Arabidopsis thaliana CYSC1 (Bifunctional L-3-cyanoalanine synthase/cysteine synthase C1, mitochondrial) [Q9S757]

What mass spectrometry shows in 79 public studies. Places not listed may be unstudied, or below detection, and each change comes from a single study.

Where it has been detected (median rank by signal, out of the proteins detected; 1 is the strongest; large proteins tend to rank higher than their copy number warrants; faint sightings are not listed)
• leaf epidermis (Arabidopsis thaliana with Fusarium graminearum): rank 160 of 3600 (1 study)
• leaf epidermis: rank 180 of 3700 (1 study)
• whole plant: rank 230 of 4600 (5 studies, 110 to 930)
• seedling: rank 250 of 3800 (21 studies, middle half 210 to 390)
• seedling (Arabidopsis thaliana with Actinacidiphila bryophytorum): rank 210 of 2400 (1 study)
• seedling (Arabidopsis thaliana with Actinacidiphila cocklensis): rank 210 of 2400 (1 study)
• cell suspension culture: rank 390 of 4800 (1 study)
• rosette: rank 310 of 2500 (5 studies, 240 to 400)
• shoot: rank 410 of 4100 (6 studies, 100 to 690)
• leaf: rank 320 of 2100 (17 studies, middle half 230 to 400)
• cultured cells: rank 410 of 3500 (3 studies, 260 to 750)
• leaf trichomes: rank 330 of 940 (1 study)
• root: rank 820 of 4800 (7 studies, 140 to 2500)
• seed: rank 990 of 4600 (2 studies, 830 to 1200)
• dry seed: rank 1400 of 2800 (1 study)

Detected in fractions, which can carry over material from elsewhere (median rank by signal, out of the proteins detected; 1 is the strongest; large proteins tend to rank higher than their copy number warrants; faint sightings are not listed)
• chloroplasts: rank 280 of 3700 (1 study)
• hypocotyl, cytosol: rank 290 of 2900 (1 study)
• leaf, soluble fraction: rank 250 of 2000 (2 studies, 220 to 280)
• leaf, thylakoid membranes: rank 210 of 1100 (3 studies, 140 to 600)
• shoot, thylakoids: rank 350 of 2600 (1 study)
• cotyledon, soluble fraction: rank 350 of 1800 (1 study)
• leaf, ammonium sulfate fraction: rank 310 of 1300 (1 study)
• cell suspension culture, soluble fraction: rank 880 of 6000 (1 study)
• leaf, membranes: rank 720 of 2600 (1 study)
• seed, polysomes: rank 1100 of 5300 (1 study)
• seed, monosomes: rank 1400 of 6300 (1 study)

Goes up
• 48 h vs 26 h after imbibition [seeds of Arabidopsis thaliana Col-0]: 4.8× (n=3)
• 72 h vs 48 h after imbibition [seeds of Arabidopsis thaliana Col-0]: 2.3× (n=3)
• 48 h white light vs 0 h (etiolated) [whole seedlings of Arabidopsis thaliana Col-0 grown 3 days in the dark]: 1.9× (n=3)
• 72 h white light vs 0 h (etiolated) [whole seedlings of Arabidopsis thaliana Col-0 grown 3 days in the dark]: 2.6× (n=3)
• 96 h white light vs 0 h (etiolated) [whole seedlings of Arabidopsis thaliana Col-0 grown 3 days in the dark]: 2.7× (n=3)

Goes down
• cold (5 °C, 7 days) in the dark vs 20 °C at standard light, both with dexamethasone [leaves of hydroponically grown Arabidopsis thaliana plants carrying dexamethasone-inducible Agrobacterium ipt (DEX:IPT)]: 2.8×

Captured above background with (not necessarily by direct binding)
• IMTACT affinity-purified vs crude mitochondrial fraction, flower buds [mitochondria from flower buds of Arabidopsis thaliana expressing the IMTACT construct]: 2× (n=4)
• mtIF3-HA pull-down vs wild-type control pull-down [anti-HA pull-downs from mitochondria purified from Arabidopsis thaliana]: 3.2× (n=2)
• MTF BirA mitochondrial pull-down vs wild-type control pull-down [streptavidin pull-downs of mitochondria from Arabidopsis thaliana root cell cultures]: 2.3× (n=3)
• SWP73B-YFP pull-down vs YFP-only control [anti-GFP pull-downs from three-week-old Arabidopsis thaliana plants]: 2.8× (n=6)
• SWP73A-YFP pull-down vs YFP-only control [anti-GFP pull-downs from three-week-old Arabidopsis thaliana plants]: 4.4× (n=6)
• Turbo-FMT pull-down vs Turbo-YFP pull-down [streptavidin pull-downs of biotinylated proteins from Arabidopsis thaliana seedlings]: quantified only in Turbo-FMT (n=3)

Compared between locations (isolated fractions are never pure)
• purified trichomes vs trichome-depleted leaf [Arabidopsis thaliana]: 5.6× lower (n=4)